**Low-density lipoprotein receptor (LDLR) in Homo sapiens [P01130] (entries 1 to 231 of 695)**

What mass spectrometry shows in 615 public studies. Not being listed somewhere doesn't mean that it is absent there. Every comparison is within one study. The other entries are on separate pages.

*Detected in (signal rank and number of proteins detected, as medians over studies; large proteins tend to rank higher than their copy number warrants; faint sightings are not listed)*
SCC-25 cells [rank 320 of 3300 (1 study)]
SU.86.86 cells [rank 540 of 7900 (1 study)]
N/TERT-1 keratinocytes [rank 540 of 6900 (1 study)]
epidermal keratinocytes [rank 300 of 2100 (2 studies, 250 to 360)]
bronchial epithelial cells (Homo sapiens with Severe acute respiratory syndrome coronavirus 2) [rank 490 of 5400 (1 study)]
bronchial epithelial cells (Homo sapiens with Severe acute respiratory syndrome-related coronavirus) [rank 580 of 5400 (1 study)]
CHLA-266 cells [rank 420 of 2700 (1 study)]
urothelial cells (Homo sapiens with BK polyomavirus) [rank 810 of 7500 (1 study)]
cholangiocytes [rank 820 of 7500 (1 study)]
Ewing sarcoma cells [rank 870 of 7300 (1 study)]
urothelial cells [rank 940 of 7500 (1 study)]
LM2 cells [rank 940 of 7400 (1 study)]
HBLAK cells [rank 550 of 2400 (1 study)]
HBEC3-KT cells [rank 790 of 4600 (1 study)]
HGEK-16 gingival keratinocytes [rank 660 of 3100 (1 study)]
HGEK-16 gingival keratinocytes (Homo sapiens with Aggregatibacter aphrophilus) [rank 720 of 3300 (1 study)]
CuFi-5 cells [rank 760 of 3700 (1 study)]
OKF6/TERT1 cells [rank 840 of 4100 (1 study)]
granulosa cells [rank 830 of 4000 (4 studies, 510 to 960)]
bronchial epithelial cells [rank 820 of 3700 (3 studies, 670 to 890)]
HGEK-16 gingival keratinocytes (Homo sapiens with Aggregatibacter aphrophilus with Aggregatibacter actinomycetemcomitans) [rank 790 of 3300 (1 study)]
urine [rank 580 of 1700 (6 studies, 86 to 1800)]
N/TERT keratinocytes [rank 1000 of 4700 (1 study)]
HGEK-16 gingival keratinocytes (Homo sapiens with Aggregatibacter actinomycetemcomitans) [rank 850 of 3300 (1 study)]
HPDE cells [rank 740 of 2500 (1 study)]
H226 cells [rank 870 of 3100 (1 study)]
IMR-90 cells [rank 1300 of 7500 (1 study)]
SCC13 cells [rank 1000 of 4400 (1 study)]
KYSE-270 cells [rank 1400 of 8300 (1 study)]
COR-L24 cells [rank 1500 of 8500 (1 study)]
KM12L4a cells [rank 1200 of 5600 (1 study)]
keratinocytes [rank 1100 of 4000 (5 studies, 690 to 1300)]
VM-Cub-1 cells [rank 890 of 2400 (1 study)]
blood plasma [rank 530 of 840 (1 study)]
BxPC-3 cells [rank 1100 of 3400 (2 studies)]
mesenchymal stem cells [rank 1500 of 6300 (3 studies, 1300 to 2400)]
SCaBER cells [rank 1500 of 5400 (1 study)]
cervical squamous cell carcinoma cells [rank 1600 of 6300 (1 study)]
hTERT-BJ-5ta fibroblasts [rank 990 of 2300 (1 study)]
iPSC-derived astrocytes (Homo sapiens with JC polyomavirus) [rank 1800 of 7600 (1 study)]
BT40 cells [rank 1400 of 4600 (1 study)]
SNU-C5 cells (Homo sapiens with Escherichia coli) [rank 2000 of 9100 (1 study)]
LX-2 cells [rank 1800 of 7300 (2 studies, 1600 to 2000)]
KM12 cells [rank 1500 of 5500 (2 studies, 1200 to 1900)]
MCF10A cells [rank 1600 of 5600 (9 studies, middle half 1400 to 2400)]
cerebrospinal fluid [rank 700 of 1100 (3 studies, 440 to 850)]
SW1710 cells [rank 1100 of 2500 (1 study)]
brain organoids (Homo sapiens with Oropouche virus) [rank 1600 of 5200 (1 study)]
amniotic fluid [rank 920 of 1800 (1 study)]
MDA-MB-231 cells [rank 1500 of 4600 (32 studies, middle half 1000 to 2300)]
Hs 766T cells [rank 1100 of 2700 (1 study)]
SNU-C5 cells [rank 2000 of 8000 (1 study)]
kidney tubular epithelial cells [rank 2200 of 9200 (1 study)]
OE33 cells [rank 1700 of 5500 (1 study)]
intestinal epithelial cell monolayers [rank 1700 of 5500 (1 study)]
PSN1 cells [rank 2200 of 8900 (1 study)]
foreskin fibroblasts [rank 1700 of 5100 (2 studies, 1600 to 1800)]
143B cells [rank 1600 of 4500 (1 study)]
intracellular in epithelial cells (Pseudomonas aeruginosa with Homo sapiens) [rank 1600 of 4200 (1 study)]
endothelial cells [rank 1600 of 4300 (1 study)]
MDA-MB-435 cells [rank 1100 of 2000 (1 study)]
placenta barrier model [rank 2100 of 7000 (1 study)]
Ishikawa cells [rank 2100 of 6800 (1 study)]
BT12 cells [rank 1200 of 2400 (1 study)]
glioma stem cells [rank 2100 of 7000 (3 studies, 1200 to 3100)]
adrenal gland [rank 2000 of 6300 (3 studies, 1900 to 3100)]
A549-ACE2 cells (Homo sapiens with Severe acute respiratory syndrome-related coronavirus) [rank 1900 of 5700 (1 study)]
Huh7 cells [rank 2100 of 7100 (8 studies, middle half 1300 to 3100)]
head and neck squamous cell carcinoma tumor [rank 2400 of 9200 (1 study)]
1BR3-hTERT cells [rank 2200 of 7400 (1 study)]
SW1990 cells [rank 2100 of 7000 (1 study)]
OV231 cells [rank 2100 of 7200 (1 study)]
NCI-H929 cells [rank 2300 of 8500 (1 study)]
trophectoderm stem cells [rank 1400 of 3000 (1 study)]
dermal fibroblasts [rank 2000 of 5900 (5 studies, 1200 to 3300)]
fibroblasts (Homo sapiens with Murine respirovirus) [rank 2200 of 7300 (1 study)]
glioblastoma stem cells [rank 1400 of 2900 (2 studies, 1100 to 1600)]
bone marrow stromal stem cells [rank 1600 of 3700 (1 study)]
hepatic stellate cells [rank 2100 of 6400 (1 study)]
HSC-6 cells [rank 1500 of 3200 (1 study)]
cultured breast cell line [rank 2200 of 6900 (1 study)]
MelJuSo cells [rank 1900 of 5000 (2 studies, 1800 to 2000)]
liver spheroids [rank 2100 of 5900 (1 study)]
KM12SM cells [rank 2200 of 6700 (1 study)]
Tig120 fibroblasts [rank 1600 of 3500 (1 study)]
NCI-H660 cells [rank 2600 of 9500 (1 study)]
ARPE-19 cells [rank 2200 of 6600 (2 studies, 1100 to 3300)]
1321N1 cells [rank 2800 of 11000 (1 study)]
OCI-Ly1 cells [rank 2400 of 7900 (1 study)]
fibroblasts [rank 2300 of 7000 (4 studies, 1600 to 2800)]
WI-38 cells [rank 1400 of 2500 (1 study)]
neural stem cells [rank 2500 of 8400 (2 studies)]
BT-549 cells [rank 2100 of 5900 (4 studies, 2000 to 3200)]
iPSC-derived astrocytes [rank 2300 of 6900 (3 studies, 1400 to 3400)]
low-grade serous ovarian carcinoma cell lines [rank 2100 of 5500 (1 study)]
hTERT RPE-1 cells [rank 2400 of 7100 (3 studies, 2000 to 4900)]
LPS141 cells [rank 2300 of 6600 (1 study)]
jejunal enteroids [rank 2300 of 6700 (1 study)]
skeletal muscle myotubes [rank 1600 of 3300 (1 study)]
NCI-H838 cells [rank 1600 of 3100 (1 study)]
prostate cancer cells [rank 2400 of 7100 (3 studies, 660 to 5900)]
MFM223 and MDA-MB-231 cells [rank 2400 of 6900 (1 study)]
LS1034 cells [rank 2500 of 7900 (1 study)]
Patu-T cells [rank 1500 of 2800 (1 study)]
HFFF-TERT fibroblasts (Homo sapiens with human cytomegalovirus) [rank 2500 of 7300 (1 study)]
U-87 MG cells [rank 2500 of 7400 (3 studies, 1300 to 2800)]
GSC456 glioblastoma stem cells [rank 2500 of 7000 (1 study)]
A549-hACE2 cells (Homo sapiens with Severe acute respiratory syndrome coronavirus 2) [rank 2400 of 6700 (1 study)]
HCT-15 cells [rank 2300 of 5900 (2 studies, 1400 to 3100)]
NB1 cells [rank 2700 of 8300 (2 studies, 2200 to 3200)]
HEK293 Flp-In cells [rank 2700 of 8400 (1 study)]
K029A cells [rank 2400 of 6600 (1 study)]
NCI-H1975 cells [rank 2200 of 5500 (2 studies, 1100 to 3300)]
skin organoid epidermis [rank 2500 of 7100 (1 study)]
CHP-212 cells [rank 1300 of 1900 (1 study)]
A375 cells [rank 2300 of 6000 (12 studies, middle half 1800 to 3400)]
DU145 cells [rank 2400 of 6200 (2 studies, 2300 to 2400)]
neural progenitor cells [rank 2600 of 7500 (2 studies, 1700 to 3500)]
EGI-1 cells [rank 2300 of 5800 (1 study)]
KM12C cells [rank 2500 of 6800 (1 study)]
A549-ACE2 cells (Homo sapiens with Severe acute respiratory syndrome coronavirus 2) [rank 2300 of 5700 (1 study)]
tumor pericytes [rank 2300 of 5600 (1 study)]
A549-hACE2 cells [rank 2500 of 6700 (1 study)]
KGN cells [rank 2100 of 4600 (2 studies, 1500 to 2600)]
RD cells (Homo sapiens with Enterovirus A71) [rank 1600 of 2600 (1 study)]
AMO-1 cells [rank 2300 of 5300 (1 study)]
iPSC-derived myoblasts [rank 2400 of 5700 (1 study)]
astrocytes [rank 2200 of 4800 (2 studies, 1600 to 2700)]
colon organoids [rank 2300 of 5400 (2 studies, 1500 to 3100)]
retinal pigment epithelium [rank 2600 of 7100 (1 study)]
metastatic pancreatic ductal adenocarcinoma tumor [rank 2600 of 7000 (1 study)]
H1299 cells [rank 2700 of 7300 (3 studies, 2300 to 4200)]
luminal progenitor cells [rank 2400 of 5800 (1 study)]
A-498 cells [rank 2300 of 5300 (2 studies, 1800 to 2700)]
A431 cells [rank 2800 of 8000 (2 studies, 2000 to 3600)]
PC-3 cells [rank 2500 of 6400 (9 studies, middle half 1900 to 3000)]
iPSC-derived endothelial cells [rank 2600 of 6700 (1 study)]
Kasumi-1 cells [rank 2100 of 4500 (1 study)]
HT-1080 cells [rank 2900 of 8500 (2 studies, 2700 to 3100)]
bile duct [rank 2200 of 4600 (1 study)]
Panc 10.05 cells [rank 2300 of 5500 (1 study)]
low-grade serous ovarian cancer cells [rank 1900 of 3400 (1 study)]
HLE-B3 cells [rank 2200 of 4600 (1 study)]
A375R cells [rank 2400 of 5600 (1 study)]
organotypic epidermis [rank 2600 of 6700 (1 study)]
RPE1 cells [rank 2300 of 5100 (2 studies, 2200 to 2400)]
fibroblasts (Homo sapiens with human cytomegalovirus) [rank 2600 of 6600 (1 study)]
HFE145 cells [rank 1600 of 2400 (1 study)]
PEO1 cells [rank 2600 of 6300 (1 study)]
RCC4 cells [rank 2600 of 6300 (1 study)]
NUGC-4 cells [rank 1600 of 2300 (1 study)]
H4 cells [rank 2400 of 5100 (1 study)]
pancreatic cancer cell lines [rank 2000 of 3500 (1 study)]
DKFZ-BT40 cells [rank 2500 of 5600 (1 study)]
gastric cancer cell lines [rank 2900 of 7500 (1 study)]
limbal epithelial stem cells [rank 2100 of 4100 (1 study)]
RMG-1 cells [rank 1700 of 2500 (1 study)]
HepG2 cells [rank 2800 of 7000 (16 studies, middle half 2300 to 3700)]
renal proximal tubular epithelial cells [rank 2900 of 7500 (1 study)]
DLD-1 cells [rank 3300 of 9300 (2 studies, 2200 to 4400)]
A673 cells [rank 2700 of 6300 (1 study)]
SK-MEL-28 cells [rank 3500 of 11000 (1 study)]
MKN45 cells [rank 1700 of 2400 (1 study)]
ECRF24 cells [rank 2000 of 3300 (1 study)]
A2780 cells [rank 2900 of 7300 (3 studies, 2200 to 4400)]
enteroids [rank 2700 of 6300 (1 study)]
valve interstitial cells [rank 3000 of 7600 (1 study)]
intestinal organoid monolayers (Homo sapiens with microbial community) [rank 2800 of 6300 (1 study)]
QH cells [rank 2100 of 3500 (1 study)]
renal proximal tubular epithelial cells (Homo sapiens with BK polyomavirus) [rank 3000 of 7500 (1 study)]
HPAC cells [rank 2700 of 6100 (1 study)]
OECM-1 cells [rank 2900 of 6700 (1 study)]
NCI-H1568 cells [rank 3000 of 7200 (1 study)]
A549 cells (Homo sapiens with Influenza A virus) [rank 3300 of 8800 (2 studies, 2800 to 3800)]
RKO cells [rank 3000 of 7000 (5 studies, 1400 to 3200)]
hepatocyte spheroids [rank 2000 of 3200 (3 studies, 1900 to 2300)]
Jurkat cells [rank 3100 of 7500 (7 studies, 2400 to 5000)]
proximal tubular epithelial cells [rank 2900 of 6400 (1 study)]
CD8+ CAR-T cells [rank 2900 of 6400 (1 study)]
pancreatic stellate cells [rank 2400 of 4200 (1 study)]
bone marrow mesenchymal stem cells [rank 2700 of 5500 (2 studies, 2600 to 2800)]
OVCAR-3 cells [rank 3400 of 8700 (2 studies, 2900 to 3800)]
MM.1S cells [rank 3000 of 6800 (2 studies, 2200 to 3800)]
D283 Med cells [rank 3600 of 9600 (1 study)]
Calu-3 cells [rank 3200 of 7400 (2 studies, 2400 to 3900)]
MIA PaCa-2 cells [rank 3000 of 6400 (6 studies, 2100 to 3500)]
SK-OV-3 cells [rank 2600 of 4800 (1 study)]
OVCAR-8 cells [rank 2900 of 6300 (2 studies, 1900 to 3900)]
pancreatic cancer cells [rank 3100 of 7000 (2 studies, 2100 to 4100)]
trophectoderm-like cells [rank 3400 of 8600 (1 study)]
SNU-423 cells [rank 3000 of 6600 (1 study)]
HCT116 cells [rank 2900 of 6100 (20 studies, middle half 2400 to 3400)]
cardiac fibroblasts [rank 2100 of 3200 (2 studies, 1700 to 2500)]
BLM cells [rank 3300 of 7700 (1 study)]
Flp-In 293 cells [rank 3300 of 7700 (1 study)]
EA.hy926 cells [rank 3300 of 7900 (2 studies, 2800 to 3800)]
pancreatic duct-like organoids [rank 2700 of 5200 (2 studies, 1800 to 3600)]
T cells [rank 2500 of 4400 (1 study)]
cardiac microtissue [rank 2200 of 3300 (1 study)]
aortic smooth muscle cells [rank 2700 of 5300 (1 study)]
patient-derived glioblastoma cells [rank 2400 of 4100 (1 study)]
A549 cells [rank 3200 of 7200 (19 studies, middle half 2700 to 4000)]
SNU-387 cells [rank 3000 of 6300 (2 studies, 1900 to 4100)]
umbilical vein endothelial cells [rank 2600 of 4700 (2 studies, 1800 to 3400)]
brain microvascular endothelial cells [rank 2700 of 5100 (4 studies, 1900 to 4300)]
astrocytes (Homo sapiens with Human immunodeficiency virus 1 with Severe acute respiratory syndrome coronavirus 2) [rank 2800 of 5600 (1 study)]
astrocytes (Homo sapiens with Severe acute respiratory syndrome coronavirus 2) [rank 2800 of 5600 (1 study)]
stratum corneum [rank 2300 of 3500 (1 study)]
adipose-derived stem cells [rank 2100 of 3100 (1 study)]
ACHN cells [rank 2200 of 3400 (1 study)]
pericytes (Homo sapiens with Severe acute respiratory syndrome coronavirus 2) [rank 3100 of 6500 (1 study)]
pericytes (Homo sapiens with Human immunodeficiency virus 1 with Severe acute respiratory syndrome coronavirus 2) [rank 3100 of 6500 (1 study)]
NT2-D1 cells [rank 2700 of 4800 (1 study)]
iPSC-derived midbrain progenitor cells [rank 3200 of 6700 (1 study)]
HAP1 cells [rank 3300 of 7400 (6 studies, 2300 to 6400)]
iPSC-derived macrophages [rank 3700 of 9100 (1 study)]
coronary artery smooth muscle cells [rank 2300 of 3600 (2 studies, 2300 to 2400)]
AsPC-1 cells [rank 2800 of 5300 (2 studies, 2700 to 3000)]
HFFF2 cells (Homo sapiens with Human betaherpesvirus 5) [rank 3200 of 6800 (1 study)]
T47D cells [rank 3000 of 5800 (2 studies, 2500 to 3400)]
SW1463 cells [rank 3600 of 8600 (1 study)]
Caki-1 cells [rank 2300 of 3400 (1 study)]
HFF-1 cells [rank 3200 of 6500 (2 studies, 2100 to 4300)]
myotubes [rank 2700 of 4800 (1 study)]
U2OS cells [rank 3400 of 7600 (7 studies, 2700 to 4600)]
GAMG cells [rank 3300 of 7000 (2 studies, 3000 to 3600)]
embryoid bodies [rank 3400 of 7200 (1 study)]
Calu-3 cells (Homo sapiens with Severe acute respiratory syndrome coronavirus 2) [rank 3400 of 7400 (4 studies, 2100 to 4600)]
SK-N-SH cells [rank 2300 of 3300 (1 study)]
WM239A cells [rank 3400 of 7200 (1 study)]
HFFF2 cells [rank 3300 of 6700 (1 study)]